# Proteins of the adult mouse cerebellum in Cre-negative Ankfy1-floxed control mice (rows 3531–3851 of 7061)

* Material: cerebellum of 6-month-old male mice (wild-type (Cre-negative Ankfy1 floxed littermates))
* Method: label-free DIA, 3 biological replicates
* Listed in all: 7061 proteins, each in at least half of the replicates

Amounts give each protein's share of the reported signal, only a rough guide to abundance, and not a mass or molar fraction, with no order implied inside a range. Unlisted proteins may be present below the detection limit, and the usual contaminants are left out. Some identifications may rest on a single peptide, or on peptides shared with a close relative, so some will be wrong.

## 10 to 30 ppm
* Aacs [Q9D2R0]
* Abcb10 [Q9JI39]
* Abcd2 [Q61285]
* Abcf3 [Q8K268]
* Abcg1 [Q64343]
* Abtb3 [Q6GQW0]
* Acss2 [Q9QXG4]
* Agap2 [Q3UHD9]
* Ago3 [Q8CJF9]
* Akr1e2 [Q9DCT1]
* Alg11 [Q3TZM9]
* Alkbh6 [Q8K2U2]
* Amacr [O09174]
* Amfr [Q9R049]
* Ano10 [Q8BH79]
* Anpep [P97449]
* Ap1s2 [Q9DB50]
* Ap3s1 [Q9DCR2]
* Apbb1 [Q9QXJ1]
* Apoa1 [Q00623]
* Aqr [Q8CFQ3]
* Ark2n [Q8BH50]
* Armcx2 [Q6A058]
* Arvcf [P98203]
* As3mt [Q91WU5]
* Aspscr1 [Q8VBT9]
* Astn2 [Q80Z10]
* Atg16l1 [Q8C0J2]
* Atxn2 [O70305]
* Avl9 [Q80U56]
* Babam1 [Q3UI43]
* Bag3 [Q9JLV1]
* Birc6 [O88738]
* Bloc1s2 [Q9CWG9]
* Borcs5 [Q9D920]
* Bpgm [P15327]
* Bpnt2 [Q80V26]
* Bscl2 [Q9Z2E9]
* Bsdc1 [Q80Y55]
* Bzw2 [Q2L4X1]
* Ca10 [P61215]
* Cacna1c [Q01815]
* Camsap3 [Q80VC9]
* Carm1 [Q9WVG6]
* Casp3 [P70677]
* Castor2 [Q8CAB8]
* Ccdc124 [Q9D8X2]
* Ccdc43 [Q9CR29]
* Ccdc51 [Q3URS9]
* Ccdc9 [Q8VC31]
* Cdc16 [Q8R349]
* Cdc37l1 [Q9CZP7]
* Cdh20 [Q9Z0M3]
* Cdk11b [P24788]
* Cdk18 [Q04899]
* Cdr2l [A2A6T1]
* Cit [P49025]
* Clec2l [P0C7M9]
* Clpb [Q60649]
* Clstn3 [Q99JH7]
* Cmbl [Q8R1G2]
* Cnnm1 [Q0GA42]
* Cnot7 [Q60809]
* Commd5 [Q8R395]
* Commd6 [Q3V4B5]
* Cp [Q61147]
* Cpd [O89001]
* Cpm [Q80V42]
* Cpsf3 [Q9QXK7]
* Creg1 [O88668]
* Ctps2 [P70303]
* Ctsl [P06797]
* Cuedc1 [Q8R3V6]
* Cwf19l1 [Q8CI33]
* Cyp46a1 [Q9WVK8]
* Cyth3 [O08967]
* Daam2 [Q80U19]
* Dcun1d2 [Q8BZJ7]
* Ddc [O88533]
* Dennd10 [Q9D8N2]
* Derl1 [Q99J56]
* Dhrs13 [Q5SS80]
* Dnajb14 [Q149L6]
* Dnajc7 [Q9QYI3]
* Dnmt1 [P13864]
* Dock3 [Q8CIQ7]
* Dock7 [Q8R1A4]
* Dolpp1 [Q9JMF7]
* Dpp8 [Q80YA7]
* Dusp15 [Q8R4V2]
* Ecpas [Q6PDI5]
* Edc3 [Q8K2D3]
* Edil3 [O35474]
* Ei24 [Q61070]
* Eipr1 [Q8K0G5]
* Elmo1 [Q8BPU7]
* Fam107a [Q78TU8]
* Fam120b [Q6RI63]
* Fam171a2 [A2A699]
* Fam91a1 [Q3UVG3]
* Fbxo41 [Q6NS60]
* Fer [P70451]
* Fez1 [Q8K0X8]
* Fibp [Q9JI19]
* Flnb [Q80X90]
* Fry [E9Q8I9]
* Fundc1 [Q9DB70]
* Fut8 [Q9WTS2]
* Galc [P54818]
* Ganc [Q8BVW0]
* Garnl3 [Q3V0G7]
* Gba1 [P17439]
* Gcat [O88986]
* Gdpgp1 [Q3TLS3]
* Glb1 [P23780]
* Gna12 [P27600]
* Gns [Q8BFR4]
* Golga4 [Q91VW5]
* Gorasp2 [Q99JX3]
* Gpc1 [Q9QZF2]
* Gpc6 [Q9R087]
* Gpkow [Q56A08]
* Grb10 [Q60760]
* Grik3 [B1AS29]
* Grm3 [Q9QYS2]
* Gstm3 [P19639]
* Gtf2b [P62915]
* Gtf3c5 [Q8R2T8]
* H2-D1 [P01899]
* Hars2 [Q99KK9]
* Hax1 [O35387]
* Hcn1 [O88704]
* Hddc2 [Q3SXD3]
* Heatr5b [Q8C547]
* Herc4 [Q6PAV2]
* Hlcs [Q920N2]
* Hmgb3 [O54879]
* Hpcal4 [Q8BGZ1]
* Icmt [Q9EQK7]
* Ier3ip1 [Q9CR20]
* Ifit3 [Q64345]
* Il16 [O54824]
* Inpp4b [Q6P1Y8]
* Inpp5k [Q8C5L6]
* Irf2bp1 [Q8R3Y8]
* Jph3 [Q9ET77]
* Kat7 [Q5SVQ0]
* Kazn [Q69ZS8]
* Kcnab1 [P63143]
* Kcnj3 [P63250]
* Kif5a [P33175]
* Kifap3 [P70188]
* Kpna6 [O35345]
* Lama4 [P97927]
* Lhfpl4 [Q5U4E0]
* Lrrc4b [P0C192]
* Lrrfip2 [Q91WK0]
* Ly6h [Q9WUC3]
* Lyplal1 [Q3UFF7]
* M6pr [P24668]
* Mal2 [Q8BI08]
* Mark3 [Q03141]
* Mars2 [Q499X9]
* Mast1 [Q9R1L5]
* Max [P28574]
* Mdp1 [Q9D967]
* Memo1 [Q91VH6]
* Mertk [Q60805]
* Mettl13 [Q91YR5]
* Mettl26 [Q9DCS2]
* Mief1 [Q8BGV8]
* Mon2 [Q80TL7]
* Morf4l2 [Q9R0Q4]
* Mrpl18 [Q9CQL5]
* Mrpl21 [Q9D1N9]
* Mrpl24 [Q9CQ06]
* Mrps2 [Q924T2]
* Mrps21 [P58059]
* Msi1 [Q61474]
* Mta1 [Q8K4B0]
* Mtmr7 [Q9Z2C9]
* Mtus2 [Q3UHD3]
* Myh7b [A2AQP0]
* Myo1b [P46735]
* Naa35 [Q6PHQ8]
* Nat8l [Q3UGX3]
* Ndufaf1 [Q9CWX2]
* Ndufaf5 [A2APY7]
* Ndufaf7 [Q9CWG8]
* Nek7 [Q9ES74]
* Nexn [Q7TPW1]
* Nhlrc2 [Q8BZW8]
* Nlrx1 [Q3TL44]
* Npl [Q9DCJ9]
* Nt5c3a [Q9D020]
* Nudcd1 [Q6PIP5]
* Nup133 [Q8R0G9]
* Nup160 [Q9Z0W3]
* Nup214 [Q80U93]
* Nup35 [Q8R4R6]
* Nup88 [Q8CEC0]
* Ocrl [Q6NVF0]
* Ogfrl1 [Q8VE52]
* Oscp1 [Q8BHW2]
* Otulin [Q3UCV8]
* Pacs2 [Q3V3Q7]
* Pars2 [Q8CFI5]
* Parva [Q9EPC1]
* Pax6 [P63015]
* Pbxip1 [Q3TVI8]
* Pcbd1 [P61458]
* Pde2a [Q922S4]
* Pdlim4 [P70271]
* Pex11b [Q9Z210]
* Pgap1 [Q3UUQ7]
* Phaf1 [Q922R1]
* Pikfyve [Q9Z1T6]
* Plppr4 [Q7TME0]
* Plxna1 [P70206]
* Pnkd [Q69ZP3]
* Pogz [Q8BZH4]
* Ppcs [Q8VDG5]
* Ppp1r12c [Q3UMT1]
* Ppp2r5a [Q6PD03]
* Ppp6r2 [Q8R3Q2]
* Prex2 [Q3LAC4]
* Prkag1 [O54950]
* Prkra [Q9WTX2]
* Prrc1 [Q3UPH1]
* Ptprj [Q64455]
* Ptprm [P28828]
* Pts [Q9R1Z7]
* Q3UE31 Uncharacterized protein KIAA0930 homolog
* Rab34 [Q64008]
* Rae1 [Q8C570]
* Rbck1 [Q9WUB0]
* Reps2 [Q80XA6]
* Rgl3 [Q3UYI5]
* Rit2 [P70425]
* Rnf181 [Q9CY62]
* Rnf20 [Q5DTM8]
* Rock1 [P70335]
* Rpap1 [Q80TE0]
* Rps6ka3 [P18654]
* Rraga [Q80X95]
* Rsrc2 [A2RTL5]
* S1pr5 [Q91X56]
* Safb2 [Q80YR5]
* Sardh [Q99LB7]
* Sart1 [Q9Z315]
* Scn8a [Q9WTU3]
* Sdc4 [O35988]
* Selenow [P63300]
* Serpine2 [Q07235]
* Sh3gl3 [Q62421]
* Slc20a1 [Q61609]
* Slc25a14 [Q9Z2B2]
* Slc25a19 [Q9DAM5]
* Slc29a2 [Q61672]
* Slc5a3 [Q9JKZ2]
* Slc7a8 [Q9QXW9]
* Smarcd1 [Q61466]
* Smpd4 [Q6ZPR5]
* Snrnp27 [Q8K194]
* Sntb2 [Q61235]
* Snx18 [Q91ZR2]
* Sos1 [Q62245]
* Spag1 [Q80ZX8]
* Sphk2 [Q9JIA7]
* Spin1 [Q61142]
* Spred1 [Q924S8]
* Sra1 [Q80VJ2]
* Ssbp2 [Q9CYZ8]
* Strada [Q3UUJ4]
* Stx8 [O88983]
* Sugp1 [Q8CH02]
* Syngap1 [F6SEU4]
* Syt11 [Q9R0N3]
* Syt6 [Q9R0N8]
* Taf6 [Q62311]
* Tars2 [Q3UQ84]
* Tcof1 [O08784]
* Terf2 [O35144]
* Thnsl1 [Q8BH55]
* Thsd7a [Q69ZU6]
* Thtpa [Q8JZL3]
* Timmdc1 [Q8BUY5]
* Tmcc2 [Q80W04]
* Tmem132a [Q922P8]
* Tmem167a [Q9CR64]
* Tmem237 [Q3V0J1]
* Tnik [P83510]
* Tp53bp1 [P70399]
* Trim46 [Q7TNM2]
* Tsc22d4 [Q9EQN3]
* Tspan7 [Q62283]
* Ttc39b [Q8BYY4]
* Ttn [A2ASS6]
* Ube2g2 [P60605]
* Ube4a [E9Q735]
* Ube4b [Q9ES00]
* Uckl1 [Q91YL3]
* Uprt [B1AVZ0]
* Uqcc3 [Q8K2T4]
* Uros [P51163]
* Usp15 [Q8R5H1]
* Vamp4 [O70480]
* Vasp [P70460]
* Vma22 [Q8VE99]
* Vps18 [Q8R307]
* Vps35l [Q8BWQ6]
* Vps39 [Q8R5L3]
* Wapl [Q65Z40]
* Washc2 [Q6PGL7]
* Wdr12 [Q9JJA4]
* Wdr26 [Q8C6G8]
* Wdr91 [Q7TMQ7]
* Xkr7 [Q5GH64]
* Yars2 [Q8BYL4]
* Zc3h4 [Q6ZPZ3]
* Zfand6 [Q9DCH6]